# Eukaryotic translation initiation factor 3 subunit F (eIF3-S5) in Anopheles gambiae

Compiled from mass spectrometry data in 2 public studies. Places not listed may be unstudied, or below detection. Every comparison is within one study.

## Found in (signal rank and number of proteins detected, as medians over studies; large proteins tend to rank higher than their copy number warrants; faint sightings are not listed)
Ag55 cells (Anopheles gambiae with Autographa californica multiple nucleopolyhedrovirus)  no. 380 of 1300 (1 study)
salivary gland  no. 540 of 2600 (1 study)
salivary gland (Anopheles gambiae with Plasmodium berghei)  no. 590 of 3000 (1 study)